CYC – Cytochrome c, Gallus gallus

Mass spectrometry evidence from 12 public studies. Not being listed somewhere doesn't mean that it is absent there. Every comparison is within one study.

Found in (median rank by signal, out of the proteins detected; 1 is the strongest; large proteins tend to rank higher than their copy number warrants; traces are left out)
liver  rank 65 of 5300 (1 study)
midbrain  rank 350 of 5800 (1 study)
brain  rank 520 of 6300 (1 study)
DT40 cells  rank 600 of 5100 (2 studies, 580 to 620)
breast muscle  rank 260 of 840 (2 studies)
DF-1 cells (Gallus gallus with Infectious bursal disease virus)  rank 660 of 2900 (1 study)
DF-1 cells  rank 780 of 2800 (1 study)
bursa of Fabricius (Gallus gallus with Reticuloendotheliosis virus)  rank 1100 of 5600 (1 study)

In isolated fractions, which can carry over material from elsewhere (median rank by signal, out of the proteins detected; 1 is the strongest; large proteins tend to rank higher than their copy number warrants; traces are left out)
pectoralis major muscle, sarcoplasmic reticulum  rank 200 of 1700 (1 study)

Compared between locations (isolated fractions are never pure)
migrasomes (collagen) vs cell body, in Gallus gallus embryo cells: 2× lower (n=3)

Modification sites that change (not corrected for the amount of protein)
S48 phosphorylation (P67881): diapause (cold storage at 16 °C for about a week) vs fresh, in chicken embryos (blastoderm): 1.6× higher (n=3)
S48 phosphorylation (P67881): 4 h incubation at 37.8 °C vs diapause, in chicken embryos (blastoderm): 2× lower (n=3)